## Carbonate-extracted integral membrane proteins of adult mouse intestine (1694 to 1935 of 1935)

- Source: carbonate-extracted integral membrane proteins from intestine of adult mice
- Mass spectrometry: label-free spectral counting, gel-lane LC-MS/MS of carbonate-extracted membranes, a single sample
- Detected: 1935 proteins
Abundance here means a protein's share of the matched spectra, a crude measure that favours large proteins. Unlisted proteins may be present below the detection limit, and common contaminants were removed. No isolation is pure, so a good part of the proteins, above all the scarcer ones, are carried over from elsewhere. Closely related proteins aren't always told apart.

1694. Carbonic anhydrase 12 (Ca12)	90 ppm
1695. Plastin-2 (Lcp1)	90 ppm
1696. Solute carrier family 23 member 2 (Slc23a2)	90 ppm
1697. Tumor necrosis factor receptor superfamily member 6 (Fas)	90 ppm
1698. Retinol dehydrogenase 10 (Rdh10)	90 ppm
1699. AP1AR (Ap1ar)	90 ppm
1700. Charged multivesicular body protein 2b (Chmp2b)	90 ppm
1701. Ras-related protein Rab-30 (Rab30)	90 ppm
1702. Sodium- and chloride-dependent creatine transporter 1 (Slc6a8)	90 ppm
1703. Nck-associated protein 1 (Nckap1)	90 ppm
1704. glucuronosyltransferase (Ugt2b38)	90 ppm
1705. Delta-like protein 1 (Dll1)	90 ppm
1706. OX-2 membrane glycoprotein (Cd200)	90 ppm
1707. CD9 antigen (Cd9)	90 ppm
1708. 14-3-3 protein theta (Ywhaq)	90 ppm
1709. Major prion protein (Prnp)	90 ppm
1710. NADH dehydrogenase [ubiquinone] 1 alpha subcomplex assembly factor 4 (Ndufaf4)	90 ppm
1711. Myristoylated alanine-rich C-kinase substrate (Marcks)	90 ppm
1712. Creatine kinase S-type, mitochondrial (Ckmt2)	90 ppm
1713. Sodium-driven chloride bicarbonate exchanger (Slc4a10)	90 ppm
1714. Charged multivesicular body protein 1a (Chmp1a)	90 ppm
1715. Complex I assembly factor TIMMDC1, mitochondrial (Timmdc1)	90 ppm
1716. Calcium uptake protein 2, mitochondrial (Micu2)	90 ppm
1717. H(+)/Cl(-) exchange transporter 7 (Clcn7)	90 ppm
1718. H(+)/Cl(-) exchange transporter 3 (Clcn3)	90 ppm
1719. Large neutral amino acids transporter small subunit 1 (Slc7a5)	90 ppm
1720. Small ribosomal subunit protein uS12 (Rps23)	90 ppm
1721. Bcl-2-like protein 1 (Bcl2l1)	90 ppm
1722. Actin-related protein 2/3 complex subunit 4 (Arpc4)	90 ppm
1723. Acyl-CoA (8-3)-desaturase (Fads1)	90 ppm
1724. Core histone macro-H2A.2 (Macroh2a2)	90 ppm
1725. Solute carrier family 25 member 36 (Slc25a36)	90 ppm
1726. Homocysteine-responsive endoplasmic reticulum-resident ubiquitin-like domain member 1 protein (Herpud1)	90 ppm
1727. ER membrane protein complex subunit 6 (Emc6)	90 ppm
1728. Acyl-coenzyme A thioesterase 11 (Acot11)	90 ppm
1729. NEDD4 family-interacting protein 2 (Ndfip2)	90 ppm
1730. Transmembrane 4 superfamily member 5 (Tm4sf5)	90 ppm
1731. Palmitoyltransferase ZDHHC7 (Zdhhc7)	90 ppm
1732. Solute carrier family 35 member C2 (Slc35c2)	90 ppm
1733. Ectonucleoside triphosphate diphosphohydrolase 8 (Entpd8)	90 ppm
1734. Protein sel-1 homolog 3 (Sel1l3)	90 ppm
1735. Glutathione hydrolase 6 (Ggt6)	90 ppm
1736. Dolichyl pyrophosphate Man9GlcNAc2 alpha-1,3-glucosyltransferase (Alg6)	90 ppm
1737. Alpha-(1,3)-fucosyltransferase 4 (Fut4)	90 ppm
1738. Matrilysin (Mmp7)	90 ppm
1739. Cystic fibrosis transmembrane conductance regulator (Cftr)	90 ppm
1740. C-C motif chemokine 25 (Ccl25)	90 ppm
1741. Beta-1,3-galactosyl-O-glycosyl-glycoprotein beta-1,6-N-acetylglucosaminyltransferase 4 (Gcnt4)	90 ppm
1742. Mucin 17, cell surface associated (Muc17)	90 ppm
1743. Defensin, alpha, 42 (Defa42)	90 ppm
1744. Beta-1,3-galactosyltransferase 4 (B3galt4)	90 ppm
1745. Phospholipid scramblase 3 (Plscr3)	90 ppm
1746. Sodium/potassium-transporting ATPase subunit alpha-2 (Atp1a2)	90 ppm
1747. Dolichyl-diphosphooligosaccharide--protein glycosyltransferase subunit KCP2 (Krtcap2)	90 ppm
1748. Keratinocyte-associated protein 3 (Krtcap3)	90 ppm
1749. Laminin subunit beta-2 (Lamb2)	90 ppm
1750. GPI-specific phospholipase A2-like PGAP3 (Pgap3)	90 ppm
1751. Protein crumbs homolog 3 (Crb3)	90 ppm
1752. Signal peptidase complex subunit 1 (Spcs1)	90 ppm
1753. Transmembrane protein 208 (Tmem208)	90 ppm
1754. Carboxypeptidase E (Cpe)	90 ppm
1755. Organic cation/carnitine transporter 2 (Slc22a5)	90 ppm
1756. Vacuolar ATPase assembly integral membrane protein Vma21 (Vma21)	90 ppm
1757. Protein YIPF5 (Yipf5)	90 ppm
1758. Proteolipid protein 2 (Plp2)	90 ppm
1759. Placenta-specific gene 8 protein (Plac8)	90 ppm
1760. Vitamin K epoxide reductase complex subunit 1 (Vkorc1)	90 ppm
1761. Cysteine-rich and transmembrane domain-containing protein 1 (Cystm1)	90 ppm
1762. FAT atypical cadherin 1 (Fat1)	90 ppm
1763. Solute carrier family 23 member 4 (Slc23a4)	90 ppm
1764. Tight junction protein ZO-3 (Tjp3)	90 ppm
1765. Glutaminyl-peptide cyclotransferase-like protein (Qpctl)	90 ppm
1766. Interferon gamma receptor 1 (Ifngr1)	90 ppm
1767. TBC1 domain family member 20 (Tbc1d20)	90 ppm
1768. Vesicle-trafficking protein SEC22a (Sec22a)	90 ppm
1769. Claudin domain-containing protein 1 (Cldnd1)	90 ppm
1770. SAYSvFN domain-containing protein 1 (Saysd1)	90 ppm
1771. Inhibitor of nuclear factor kappa-B kinase-interacting protein (Ikbip)	90 ppm
1772. Proton-coupled amino acid transporter 1 (Slc36a1)	90 ppm
1773. Serine/threonine-protein kinase 25 (Stk25)	90 ppm
1774. Dolichyl pyrophosphate Glc1Man9GlcNAc2 alpha-1,3-glucosyltransferase (Alg8)	90 ppm
1775. CMP-sialic acid transporter (Slc35a1)	90 ppm
1776. Cytochrome c oxidase subunit 7B, mitochondrial (Cox7b)	90 ppm
1777. Serotransferrin (Tf)	90 ppm
1778. Transmembrane protein 230 (Tmem230)	90 ppm
1779. ADP-ribosylation factor GTPase-activating protein 2 (Arfgap2)	90 ppm
1780. Translocating chain-associated membrane protein 2 (Tram2)	90 ppm
1781. Transmembrane protein 181A (Tmem181a)	90 ppm
1782. Beta-1,4-galactosyltransferase 5 (B4galt5)	90 ppm
1783. 3-hydroxy-3-methylglutaryl-coenzyme A reductase (Hmgcr)	90 ppm
1784. E3 ubiquitin-protein ligase RNF128 (Rnf128)	90 ppm
1785. Protein tyrosine phosphatase type IVA 1 (Ptp4a1)	90 ppm
1786. Uncharacterized protein (Rdh9)	90 ppm
1787. Sodium/nucleoside cotransporter 2 (Slc28a2)	90 ppm
1788. Adenosine 3'-phospho 5'-phosphosulfate transporter 2 (Slc35b3)	90 ppm
1789. Adiponectin receptor protein 2 (Adipor2)	90 ppm
1790. MHC class I cell surface glycoprotein (H2-T24)	90 ppm
1791. Potassium voltage-gated channel subfamily KQT member 1 (Kcnq1)	90 ppm
1792. Sodium- and chloride-dependent transporter XTRP3A (Slc6a20a)	90 ppm
1793. Large ribosomal subunit protein bL12m (Mrpl12)	90 ppm
1794. UDP-galactose translocator (Slc35a2)	90 ppm
1795. Golgi apparatus membrane protein TVP23 homolog B (Tvp23b)	90 ppm
1796. Normal mucosa of esophagus-specific gene 1 protein (Nmes1)	90 ppm
1797. Protein SYS1 homolog (Sys1)	90 ppm
1798. Phosphatidylinositol N-acetylglucosaminyltransferase subunit Q (Pigq)	90 ppm
1799. Vesicle transport protein GOT1B (Golt1b)	90 ppm
1800. Small ribosomal subunit protein uS11 (Rps14)	90 ppm
1801. cAMP-dependent protein kinase catalytic subunit beta (Prkacb)	90 ppm
1802. Protein FAM234B (Fam234b)	90 ppm
1803. Calcium-activated chloride channel regulator 3A-1 (Clca3a1)	90 ppm
1804. Monoacylglycerol lipase ABHD2 (Abhd2)	90 ppm
1805. Vitamin K-dependent gamma-carboxylase (Ggcx)	90 ppm
1806. Tubulointerstitial nephritis antigen-like (Tinagl1)	90 ppm
1807. ATP-binding cassette sub-family E member 1 (Abce1)	90 ppm
1808. Collagen alpha-1(I) chain (Col1a1)	90 ppm
1809. Rab3 GTPase-activating protein catalytic subunit (Rab3gap1)	90 ppm
1810. Ras-related protein Rab-27A (Rab27a)	90 ppm
1811. 26S proteasome regulatory subunit 7 (Psmc2)	90 ppm
1812. Actin, alpha skeletal muscle (Acta1)	90 ppm
1813. N-acetyltransferase 8F1 (Nat8f1)	90 ppm
1814. Rabankyrin-5 (Ankfy1)	90 ppm
1815. T-complex protein 1 subunit epsilon (Cct5)	90 ppm
1816. Protein NipSnap homolog 1 (Nipsnap1)	90 ppm
1817. Lactadherin (Mfge8)	90 ppm
1818. Succinate--CoA ligase [ADP/GDP-forming] subunit alpha, mitochondrial (Suclg1)	90 ppm
1819. T-complex protein 1 subunit beta (Cct2)	90 ppm
1820. Glutathione peroxidase 1 (Gpx1)	90 ppm
1821. Histone H1.0 (H1-0)	90 ppm
1822. Tyrosine-protein phosphatase non-receptor type substrate 1 (Sirpa)	90 ppm
1823. Inactive ubiquitin thioesterase OTULINL (Otulinl)	90 ppm
1824. Armadillo repeat-containing protein 1 (Armc1)	90 ppm
1825. Histone H1.5 (H1-5)	90 ppm
1826. Protein GPR108 (Gpr108)	90 ppm
1827. Protein kinase C beta type (Prkcb)	90 ppm
1828. Myb-binding protein 1A (Mybbp1a)	90 ppm
1829. GPI-anchor transamidase component PIGU (Pigu)	90 ppm
1830. Small ribosomal subunit protein eS27-like (Rps27l)	90 ppm
1831. DnaJ homolog subfamily C member 16 (Dnajc16)	90 ppm
1832. Harmonin (Ush1c)	90 ppm
1833. LIM and senescent cell antigen-like-containing domain protein 1 (Lims1)	90 ppm
1834. Septin-9 (Septin9)	90 ppm
1835. DnaJ homolog subfamily C member 3 (Dnajc3)	90 ppm
1836. HIG1 domain family member 1A, mitochondrial (Higd1a)	90 ppm
1837. Proto-oncogene tyrosine-protein kinase Src (Src)	90 ppm
1838. Transmembrane emp24 domain-containing protein 1 (Tmed1)	90 ppm
1839. Transmembrane protein 160 (Tmem160)	90 ppm
1840. Phosphatidylinositol transfer protein beta isoform (Pitpnb)	90 ppm
1841. Enoyl-CoA delta isomerase 1, mitochondrial (Eci1)	90 ppm
1842. Lysosomal dipeptide transporter MFSD1 (Mfsd1)	90 ppm
1843. Solute carrier family 25 member 32 (Slc25a32)	90 ppm
1844. Peroxiredoxin-2 (Prdx2)	90 ppm
1845. Peripherin (Prph)	90 ppm
1846. Steryl-sulfatase (Sts)	90 ppm
1847. Ras-related protein Rab-33B (Rab33b)	90 ppm
1848. Serine/threonine-protein kinase 24 (Stk24)	90 ppm
1849. Cytoplasmic FMR1-interacting protein 1 (Cyfip1)	90 ppm
1850. Proteasome activator complex subunit 2 (Psme2)	90 ppm
1851. Synaptosomal-associated protein 29 (Snap29)	90 ppm
1852. UDP-glucuronosyltransferase 1A6 (Ugt1a6)	90 ppm
1853. NADH dehydrogenase [ubiquinone] 1 beta subcomplex subunit 1 (Ndufb1)	90 ppm
1854. ATP synthase F(0) complex subunit 8 (Mtatp8)	90 ppm
1855. Mechanosensitive cation channel TMEM63B (Tmem63b)	90 ppm
1856. Palmitoyltransferase ZDHHC20 (Zdhhc20)	90 ppm
1857. LETM1 domain-containing protein 1 (Letmd1)	90 ppm
1858. Dehydrogenase/reductase SDR family member 13 (Dhrs13)	90 ppm
1859. Glutathione S-transferase P 1 (Gstp1)	90 ppm
1860. Serpin B6 (Serpinb6)	90 ppm
1861. Importin subunit beta-1 (Kpnb1)	90 ppm
1862. CDP-diacylglycerol--glycerol-3-phosphate 3-phosphatidyltransferase, mitochondrial (Pgs1)	90 ppm
1863. Protrudin (Zfyve27)	90 ppm
1864. Cadherin-13 (Cdh13)	90 ppm
1865. Voltage-gated hydrogen channel 1 (Hvcn1)	90 ppm
1866. Serine/threonine-protein kinase MARK2 (Mark2)	90 ppm
1867. Cytochrome b-245 light chain (Cyba)	90 ppm
1868. Dol-P-Glc:Glc(2)Man(9)GlcNAc(2)-PP-Dol alpha-1,2-glucosyltransferase (Alg10b)	90 ppm
1869. Alpha/beta hydrolase domain-containing protein 17B (Abhd17b)	90 ppm
1870. Reticulophagy regulator 2 (Retreg2)	90 ppm
1871. Small ribosomal subunit protein eS25 (Rps25)	90 ppm
1872. Mitochondrial import inner membrane translocase subunit Tim17-B (Timm17b)	90 ppm
1873. Mitochondrial import receptor subunit TOM5 homolog (Tomm5)	90 ppm
1874. Serine incorporator 1 (Serinc1)	90 ppm
1875. Small ribosomal subunit protein uS5m (Mrps5)	90 ppm
1876. Cytochrome c oxidase subunit 7A1, mitochondrial (Cox7a1)	90 ppm
1877. Solute carrier family 2, facilitated glucose transporter member 1 (Slc2a1)	90 ppm
1878. Complement component 1 Q subcomponent-binding protein, mitochondrial (C1qbp)	90 ppm
1879. Mitochondrial import inner membrane translocase subunit Tim9 (Timm9)	90 ppm
1880. DnaJ homolog subfamily C member 25 (Dnajc25)	90 ppm
1881. Semaphorin-4A (Sema4a)	90 ppm
1882. CKLF-like MARVEL transmembrane domain-containing protein 6 (Cmtm6)	90 ppm
1883. Tripeptidyl-peptidase 1 (Tpp1)	90 ppm
1884. 26S proteasome non-ATPase regulatory subunit 2 (Psmd2)	90 ppm
1885. High affinity immunoglobulin epsilon receptor subunit gamma (Fcer1g)	90 ppm
1886. V-type proton ATPase subunit H (Atp6v1h)	90 ppm
1887. Torsin-1A-interacting protein 1 (Tor1aip1)	90 ppm
1888. Solute carrier family 25 member 16 (Slc25a16)	90 ppm
1889. BAG family molecular chaperone regulator 2 (Bag2)	90 ppm
1890. Protein YIPF6 (Yipf6)	90 ppm
1891. Mitochondrial import inner membrane translocase subunit Tim17-A (Timm17a)	90 ppm
1892. Amyloid beta precursor like protein 2 (Cdebp)	90 ppm
1893. Thioredoxin domain-containing protein 15 (Txndc15)	90 ppm
1894. Transaldolase (Taldo1)	90 ppm
1895. Proteasome subunit beta type-10 (Psmb10)	90 ppm
1896. Prenylcysteine oxidase 1-like (Pcyox1l)	90 ppm
1897. CTD nuclear envelope phosphatase 1 (Ctdnep1)	90 ppm
1898. S-formylglutathione hydrolase (Esd)	90 ppm
1899. ADP-ribosylation factor-related protein 1 (Arfrp1)	90 ppm
1900. Gap junction beta-1 protein (Gjb1)	90 ppm
1901. Predicted gene, 58354 (Gm58354)	90 ppm
1902. Phosphoglycerate kinase 1 (Pgk1)	90 ppm
1903. Syndecan-4 (Sdc4)	90 ppm
1904. Prostaglandin reductase-3 (Ptgr3)	90 ppm
1905. Ras-related protein Rap-2c (Rap2c)	90 ppm
1906. Integral membrane protein GPR180 (Gpr180)	90 ppm
1907. Peroxiredoxin-6 (Prdx6)	90 ppm
1908. Cytochrome c oxidase assembly protein COX16 homolog, mitochondrial (Cox16)	90 ppm
1909. GPI alpha-1,2-mannosyltransferase 3 (Pigb)	90 ppm
1910. Prenylated Rab acceptor protein 1 (Rabac1)	90 ppm
1911. NADP-dependent malic enzyme (Me1)	90 ppm
1912. Rho-related GTP-binding protein RhoF (Rhof)	90 ppm
1913. Ig heavy chain V region 1-72 (Ighv1-72)	90 ppm
1914. Transmembrane 7 superfamily member 3 (Tm7sf3)	90 ppm
1915. Vacuolar protein sorting-associated protein 4A (Vps4a)	90 ppm
1916. Large ribosomal subunit protein eL30 (Rpl30)	90 ppm
1917. Plakophilin-4 (Pkp4)	90 ppm
1918. Coatomer subunit gamma-2 (Copg2)	90 ppm
1919. Very long chain fatty acid elongase 1 (Elovl1)	90 ppm
1920. Hematopoietic progenitor cell antigen CD34 (Cd34)	90 ppm
1921. A-kinase anchor protein 7 isoform alpha (Akap7)	90 ppm
1922. Non-receptor tyrosine-protein kinase TYK2 (Tyk2)	90 ppm
1923. Peroxisomal targeting signal 1 receptor (Pex5)	90 ppm
1924. F-box/LRR-repeat protein 20 (Fbxl20)	90 ppm
1925. Chondroitin sulfate proteoglycan 4 (Cspg4)	90 ppm
1926. [F-actin]-monooxygenase MICAL2 (Mical2)	90 ppm
1927. Monocarboxylate transporter 4 (Slc16a3)	90 ppm
1928. Septin-5 (Septin5)	90 ppm
1929. Caveolin-2 (Cav2)	90 ppm
1930. Bifunctional glutamate/proline--tRNA ligase (Eprs1)	90 ppm
1931. Tubulin beta-2A chain (Tubb2a)	90 ppm
1932. Cysteine-rich protein 2 (Crip2)	90 ppm
1933. Adenylate cyclase type 5 (Adcy5)	90 ppm
1934. Integrin alpha-8 (Itga8)	90 ppm
1935. Claudin-15 (Cldn15)	90 ppm